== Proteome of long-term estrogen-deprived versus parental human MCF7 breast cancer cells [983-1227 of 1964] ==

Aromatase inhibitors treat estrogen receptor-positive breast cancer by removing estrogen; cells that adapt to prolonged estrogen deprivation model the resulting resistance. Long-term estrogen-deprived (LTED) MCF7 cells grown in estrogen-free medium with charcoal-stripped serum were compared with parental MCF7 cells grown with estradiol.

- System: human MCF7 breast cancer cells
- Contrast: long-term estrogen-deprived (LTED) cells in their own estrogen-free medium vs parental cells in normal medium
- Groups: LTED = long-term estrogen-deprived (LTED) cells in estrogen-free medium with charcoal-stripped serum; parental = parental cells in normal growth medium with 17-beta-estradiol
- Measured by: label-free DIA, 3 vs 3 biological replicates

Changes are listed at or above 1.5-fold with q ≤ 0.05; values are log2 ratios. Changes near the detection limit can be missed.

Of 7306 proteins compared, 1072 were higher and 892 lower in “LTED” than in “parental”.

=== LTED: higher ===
gene	protein	log2_ratio	replicates_agreeing
BACH1	Transcription regulator protein BACH1	+1.0	2/2
WDR24	GATOR2 complex protein WDR24	+1.0	3/3
RAB32	Ras-related protein Rab-32	+1.0	3/3
TRAPPC6B	Trafficking protein particle complex subunit 6B	+1.0	3/3
TMEM237	Transmembrane protein 237	+1.0	3/3
SEMA3C	Semaphorin-3C	+1.0	3/3
MYH9	Myosin-9	+1.0	3/3
MANBA	Beta-mannosidase	+1.0	3/3
COL6A1	Collagen alpha-1(VI) chain	+1.0	3/3
CHMP4C	Charged multivesicular body protein 4c	+1.0	3/3
CERS5	Ceramide synthase 5	+1.0	3/3
MAZ	Myc-associated zinc finger protein	+1.0	3/3
SPIN2A/SPIN2B	Spindlin-2A	+1.0	3/3
SQOR	Sulfide:quinone oxidoreductase, mitochondrial	+1.0	3/3
PHLDA3	Pleckstrin homology-like domain family A member 3	+1.0	3/3
SNX19	Sorting nexin-19	+1.0	2/2
ARHGAP5	Rho GTPase-activating protein 5	+1.0	3/3
KLC4	Kinesin light chain 4	+1.0	3/3
PHYKPL	5-phosphohydroxy-L-lysine phospho-lyase	+1.0	3/3
ANKIB1	Ankyrin repeat and IBR domain-containing protein 1	+1.0	3/3
CDR2L	Cerebellar degeneration-related protein 2-like	+1.0	3/3
B4GALNT1	Beta-1,4 N-acetylgalactosaminyltransferase 1	+1.0	3/3
MAP1S	Microtubule-associated protein 1S	+1.0	3/3
ZNF335	Zinc finger protein 335	+1.0	3/3
PPP1R9A	Neurabin-1	+1.0	3/3
STARD4	StAR-related lipid transfer protein 4	+1.0	3/3
PRKAR2B	cAMP-dependent protein kinase type II-beta regulatory subunit	+1.0	3/3
RAB4B	Ras-related protein Rab-4B	+1.0	3/3
GSTT1	Glutathione S-transferase theta-1	+1.0	3/3
ALS2	Alsin	+1.0	3/3
CCNDBP1	Cyclin-D1-binding protein 1	+1.0	3/3
BSPRY	B box and SPRY domain-containing protein	+1.0	3/3
GCH1	GTP cyclohydrolase 1	+1.0	3/3
CDK19	Cyclin-dependent kinase 19	+1.0	3/3
WDFY3	WD repeat and FYVE domain-containing protein 3	+1.0	3/3
CBR1	Carbonyl reductase [NADPH] 1	+1.0	3/3
SEC22B	Vesicle-trafficking protein SEC22b	+1.0	3/3
EHD4	EH domain-containing protein 4	+1.0	3/3
IRF5	Interferon regulatory factor 5	+1.0	3/3
CTNND2	Catenin delta-2	+1.0	3/3
FADS1	Acyl-CoA (8-3)-desaturase	+1.0	3/3
STX18	Syntaxin-18	+1.0	3/3
H2AC21	Histone H2A type 2-B	+1.0	3/3
S100A10	Protein S100-A10	+1.0	3/3
CGN	Cingulin	+1.0	3/3
NECTIN2	Nectin-2	+1.0	3/3
FKBP3	Peptidyl-prolyl cis-trans isomerase FKBP3	+1.0	3/3
CRYL1	Lambda-crystallin homolog	+1.0	3/3
MICOS13	MICOS complex subunit MIC13	+1.0	3/3
DENND4A	C-myc promoter-binding protein	+1.0	3/3
SLC25A40	Mitochondrial glutathione transporter SLC25A40	+1.0	3/3
CHP1	Calcineurin B homologous protein 1	+1.0	3/3
RP2	Protein XRP2	+1.0	3/3
DHRS2	Dehydrogenase/reductase SDR family member 2, mitochondrial	+1.0	3/3
ZYX	Zyxin	+1.0	3/3
NMRAL1	NmrA-like family domain-containing protein 1	+1.0	3/3
PRKAA1	5'-AMP-activated protein kinase catalytic subunit alpha-1	+1.0	3/3
ATP11C	Phospholipid-transporting ATPase IG	+1.0	3/3
PRKAG1	5'-AMP-activated protein kinase subunit gamma-1	+1.0	3/3
SLC35A1	CMP-sialic acid transporter	+1.0	3/3
FBXO2	F-box only protein 2	+1.0	3/3
PDZD8	PDZ domain-containing protein 8	+1.0	3/3
PLXNB1	Plexin-B1	+1.0	3/3
HMGN1	Non-histone chromosomal protein HMG-14	+1.0	3/3
PTGFRN	Prostaglandin F2 receptor negative regulator	+1.0	3/3
LLGL2	LLGL scribble cell polarity complex component 2	+1.0	3/3
GON7	EKC/KEOPS complex subunit GON7	+1.0	3/3
SYT7	Synaptotagmin-7	+1.0	3/3
MICOS10	MICOS complex subunit MIC10	+1.0	3/3
PLPP6	Polyisoprenoid diphosphate/phosphate phosphohydrolase PLPP6	+1.0	3/3
GNPNAT1	Glucosamine 6-phosphate N-acetyltransferase	+1.0	3/3
ZFYVE1	Zinc finger FYVE domain-containing protein 1	+1.0	3/3
SYTL2	Synaptotagmin-like protein 2	+1.0	3/3
PRKCZ	Protein kinase C zeta type	+1.0	3/3
PFKFB4	6-phosphofructo-2-kinase/fructose-2,6-bisphosphatase 4	+1.0	3/3
LPP	Lipoma-preferred partner	+1.0	3/3
WDR37	WD repeat-containing protein 37	+0.9	3/3
YIF1B	Protein YIF1B	+0.9	3/3
CAMK1D	Calcium/calmodulin-dependent protein kinase type 1D	+0.9	3/3
NUP42	Nucleoporin NUP42	+0.9	3/3
CT83	Kita-kyushu lung cancer antigen 1	+0.9	3/3
TACC1	Transforming acidic coiled-coil-containing protein 1	+0.9	3/3
CDIPT	CDP-diacylglycerol--inositol 3-phosphatidyltransferase	+0.9	3/3
PTK6	Protein-tyrosine kinase 6	+0.9	3/3
SETD5	Histone-lysine N-methyltransferase SETD5	+0.9	3/3
SCRN1	Secernin-1	+0.9	3/3
NINJ1	Ninjurin-1	+0.9	3/3
YWHAZ	14-3-3 protein zeta/delta	+0.9	3/3
ZNF865	Zinc finger protein 865	+0.9	3/3
PDE4DIP	Myomegalin	+0.9	3/3
DDAH2	Putative hydrolase DDAH2	+0.9	3/3
LRBA	Lipopolysaccharide-responsive and beige-like anchor protein	+0.9	3/3
MPI	Mannose-6-phosphate isomerase	+0.9	3/3
RAP2C	Ras-related protein Rap-2c	+0.9	3/3
FERMT2	Fermitin family homolog 2	+0.9	3/3
TTC39B	Tetratricopeptide repeat protein 39B	+0.9	3/3
SLC2A10	Solute carrier family 2, facilitated glucose transporter member 10	+0.9	3/3
GMPR	GMP reductase 1	+0.9	3/3
CNN2	Calponin-2	+0.9	3/3
RAB27B	Ras-related protein Rab-27B	+0.9	3/3
ACADS	Short-chain specific acyl-CoA dehydrogenase, mitochondrial	+0.9	3/3
ING1	Inhibitor of growth protein 1	+0.9	3/3
VPS52	Vacuolar protein sorting-associated protein 52 homolog	+0.9	3/3
ERG28	Ergosterol biosynthetic protein 28 homolog	+0.9	3/3
NNT	NAD(P) transhydrogenase, mitochondrial	+0.9	3/3
SLC12A9	Solute carrier family 12 member 9	+0.9	3/3
SPIN4	Spindlin-4	+0.9	3/3
ATP6AP1	V-type proton ATPase subunit S1	+0.9	3/3
CA5B	Carbonic anhydrase 5B, mitochondrial	+0.9	3/3
LYPD3	Ly6/PLAUR domain-containing protein 3	+0.9	3/3
CXorf38	Uncharacterized protein CXorf38	+0.9	3/3
CTBP1	C-terminal-binding protein 1	+0.9	3/3
VPS37C	Vacuolar protein sorting-associated protein 37C	+0.9	3/3
FKBP2	Peptidyl-prolyl cis-trans isomerase FKBP2	+0.9	3/3
QNG1	Queuosine 5'-phosphate N-glycosylase/hydrolase	+0.9	3/3
ARHGAP35	Rho GTPase-activating protein 35	+0.9	3/3
USP30	Ubiquitin carboxyl-terminal hydrolase 30	+0.9	3/3
IDH1	Isocitrate dehydrogenase [NADP] cytoplasmic	+0.9	3/3
CRELD1	Protein disulfide isomerase CRELD1	+0.9	3/3
HSD3B7	3 beta-hydroxysteroid dehydrogenase type 7	+0.9	3/3
WDR59	GATOR2 complex protein WDR59	+0.9	3/3
TM7SF2	Delta(14)-sterol reductase TM7SF2	+0.9	3/3
ARFGEF1	Brefeldin A-inhibited guanine nucleotide-exchange protein 1	+0.9	3/3

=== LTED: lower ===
gene_name	name	log2_ratio	replicates_agreeing
CUL1	Cullin-1	-0.8	3/3
MYCBP	c-Myc-binding protein	-0.8	3/3
COPRS	Coordinator of PRMT5 and differentiation stimulator	-0.8	3/3
APOL2	Apolipoprotein L2	-0.8	3/3
PTPRS	Receptor-type tyrosine-protein phosphatase S	-0.8	3/3
TRMT13	tRNA:m(4)X modification enzyme TRM13 homolog	-0.8	3/3
CPT1A	Carnitine O-palmitoyltransferase 1, liver isoform	-0.8	3/3
NUFIP1	FMR1-interacting protein NUFIP1	-0.8	3/3
USP45	Ubiquitin carboxyl-terminal hydrolase 45	-0.8	3/3
PDCD11	Protein RRP5 homolog	-0.8	3/3
SNX17	Sorting nexin-17	-0.8	3/3
NUMBL	Numb-like protein	-0.8	3/3
DYNC2I1	Cytoplasmic dynein 2 intermediate chain 1	-0.8	3/3
MTRR	Methionine synthase reductase	-0.8	3/3
NLN	Neurolysin, mitochondrial	-0.8	3/3
MYORG	Myogenesis-regulating glycosidase	-0.8	3/3
CD59	CD59 glycoprotein	-0.8	3/3
C1orf122	Uncharacterized protein C1orf122	-0.8	3/3
DHRS11	Dehydrogenase/reductase SDR family member 11	-0.8	3/3
ITPK1	Inositol-tetrakisphosphate 1-kinase	-0.8	3/3
HEATR3	HEAT repeat-containing protein 3	-0.8	3/3
DCDC2	Doublecortin domain-containing protein 2	-0.8	3/3
UQCRC2	Cytochrome b-c1 complex subunit 2, mitochondrial	-0.8	3/3
GALT	Galactose-1-phosphate uridylyltransferase	-0.8	2/2
STARD7	StAR-related lipid transfer protein 7, mitochondrial	-0.8	3/3
TRAP1	Heat shock protein 75 kDa, mitochondrial	-0.8	3/3
MAPK8	Mitogen-activated protein kinase 8	-0.8	3/3
TBL2	Transducin beta-like protein 2	-0.8	3/3
BAIAP2	BAR/IMD domain-containing adapter protein 2	-0.8	3/3
MEAK7	MTOR-associated protein MEAK7	-0.8	3/3
DPCD	Protein DPCD	-0.8	3/3
UBAP2	Ubiquitin-associated protein 2	-0.8	3/3
RBM5	RNA-binding protein 5	-0.8	3/3
MLF2	Myeloid leukemia factor 2	-0.8	3/3
EEF1B2	Elongation factor 1-beta	-0.8	3/3
POLR3A	DNA-directed RNA polymerase III subunit RPC1	-0.8	3/3
STARD13	StAR-related lipid transfer protein 13	-0.8	3/3
AMDHD2	N-acetylglucosamine-6-phosphate deacetylase	-0.8	3/3
SDHD	Succinate dehydrogenase [ubiquinone] cytochrome b small subunit, mitochondrial	-0.8	3/3
DHX37	Probable ATP-dependent RNA helicase DHX37	-0.8	3/3
UCK2	Uridine-cytidine kinase 2	-0.8	3/3
WDR18	WD repeat-containing protein 18	-0.8	3/3
UQCRQ	Cytochrome b-c1 complex subunit 8	-0.8	3/3
FECH	Ferrochelatase, mitochondrial	-0.8	3/3
ANAPC16	Anaphase-promoting complex subunit 16	-0.8	3/3
LYPLAL1	Lysophospholipase-like protein 1	-0.8	3/3
ADCY9	Adenylate cyclase type 9	-0.8	3/3
TIMM17A	Mitochondrial import inner membrane translocase subunit Tim17-A	-0.8	3/3
PHB2	Prohibitin-2	-0.8	3/3
SELENOS	Selenoprotein S	-0.8	3/3
DIMT1	Dimethyladenosine transferase	-0.8	3/3
MTCL2	Microtubule cross-linking factor 2	-0.8	3/3
NARF	Nuclear prelamin A recognition factor	-0.8	3/3
RUBCN	Run domain Beclin-1-interacting and cysteine-rich domain-containing protein	-0.8	3/3
LTA4H	Leukotriene A-4 hydrolase	-0.8	3/3
MRPL42	Large ribosomal subunit protein mL42	-0.8	3/3
PLCB1	1-phosphatidylinositol 4,5-bisphosphate phosphodiesterase beta-1	-0.8	3/3
TIMM21	Mitochondrial import inner membrane translocase subunit Tim21	-0.8	3/3
ANKFY1	Rabankyrin-5	-0.8	3/3
LMAN2L	VIP36-like protein	-0.8	3/3
NOL10	Nucleolar protein 10	-0.8	3/3
PDSS1	All trans-polyprenyl-diphosphate synthase PDSS1	-0.8	3/3
CDK18	Cyclin-dependent kinase 18	-0.8	3/3
AUP1	Lipid droplet-regulating VLDL assembly factor AUP1	-0.8	3/3
TBCA	Tubulin-specific chaperone A	-0.8	3/3
CDC27	Cell division cycle protein 27 homolog	-0.8	3/3
SNX8	Sorting nexin-8	-0.8	3/3
BRAT1	Integrator complex assembly factor BRAT1	-0.8	3/3
MTA2	Metastasis-associated protein MTA2	-0.8	3/3
HOMER1	Homer protein homolog 1	-0.8	3/3
NUDT15	Nucleotide triphosphate diphosphatase NUDT15	-0.8	3/3
PARD6B	Partitioning defective 6 homolog beta	-0.8	3/3
SEC23B	Protein transport protein Sec23B	-0.8	3/3
FADS3	Fatty acid desaturase 3	-0.8	3/3
DUSP11	RNA/RNP complex-1-interacting phosphatase	-0.8	3/3
HEATR1	HEAT repeat-containing protein 1	-0.8	3/3
IMP4	U3 small nucleolar ribonucleoprotein protein IMP4	-0.8	3/3
FKBP5	Peptidyl-prolyl cis-trans isomerase FKBP5	-0.8	3/3
UQCRFS1	Cytochrome b-c1 complex subunit Rieske, mitochondrial	-0.8	3/3
FAM83D	Protein FAM83D	-0.8	3/3
POLR3E	DNA-directed RNA polymerase III subunit RPC5	-0.8	3/3
PUS1	Pseudouridylate synthase 1 homolog	-0.8	3/3
SRPK1	SRSF protein kinase 1	-0.8	3/3
SIAE	Sialate O-acetylesterase	-0.8	3/3
ERN1	Serine/threonine-protein kinase/endoribonuclease IRE1	-0.8	3/3
FLVCR1	Choline/ethanolamine transporter FLVCR1	-0.8	3/3
MCM10	Protein MCM10 homolog	-0.8	3/3
RTEL1	Regulator of telomere elongation helicase 1	-0.8	3/3
UBE3C	Ubiquitin-protein ligase E3C	-0.8	3/3
DAXX	Death domain-associated protein 6	-0.8	3/3
UBE2S	Ubiquitin-conjugating enzyme E2 S	-0.8	3/3
NSUN5	28S rRNA (cytosine-C(5))-methyltransferase	-0.8	3/3
CHCHD2	Coiled-coil-helix-coiled-coil-helix domain-containing protein 2	-0.8	3/3
ERGIC2	Endoplasmic reticulum-Golgi intermediate compartment protein 2	-0.8	3/3
MRPL12	Large ribosomal subunit protein bL12m	-0.8	3/3
CDV3	Protein CDV3 homolog	-0.8	3/3
ESF1	ESF1 homolog	-0.8	3/3
RNASEH2C	Ribonuclease H2 subunit C	-0.8	3/3
GALE	UDP-glucose 4-epimerase	-0.8	3/3
TRMT1	tRNA (guanine(26)-N(2))-dimethyltransferase	-0.7	3/3
MAPKAPK3	MAP kinase-activated protein kinase 3	-0.7	3/3
SPRYD7	SPRY domain-containing protein 7	-0.7	3/3
M6PR	Cation-dependent mannose-6-phosphate receptor	-0.7	3/3
SHROOM3	Protein Shroom3	-0.7	3/3
CALCOCO2	Calcium-binding and coiled-coil domain-containing protein 2	-0.7	3/3
TFAM	Transcription factor A, mitochondrial	-0.7	3/3
SERF2	Small EDRK-rich factor 2	-0.7	3/3
FOCAD	Focadhesin	-0.7	3/3
FAM168A	Protein FAM168A	-0.7	3/3
NEK3	Serine/threonine-protein kinase Nek3	-0.7	3/3
ESYT2	Extended synaptotagmin-2	-0.7	3/3
SMG5	Nonsense-mediated mRNA decay factor SMG5	-0.7	3/3
UQCRC1	Cytochrome b-c1 complex subunit 1, mitochondrial	-0.7	3/3
SFXN4	Sideroflexin-4	-0.7	3/3
NADSYN1	Glutamine-dependent NAD(+) synthetase	-0.7	3/3
PDIA6	Protein disulfide-isomerase A6	-0.7	3/3
COX19	Cytochrome c oxidase assembly protein COX19	-0.7	3/3
TRAPPC2L	Trafficking protein particle complex subunit 2-like protein	-0.7	3/3
PTRH1	Peptidyl-tRNA hydrolase	-0.7	3/3
DNAAF10	Dynein axonemal assembly factor 10	-0.7	3/3
COA1	Cytochrome c oxidase assembly factor 1 homolog	-0.7	3/3
PSAP	Prosaposin	-0.7	3/3